== Octadeca-11E,13E,15Z-trienoic acid ==

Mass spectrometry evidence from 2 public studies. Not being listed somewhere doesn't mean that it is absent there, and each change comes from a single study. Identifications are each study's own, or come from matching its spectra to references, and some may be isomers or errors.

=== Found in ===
  mother bulb (Corydalis yanhusuo) — 1 study
  son bulb (Corydalis yanhusuo) — 1 study
  fruit (Eriobotrya japonica) — 1 study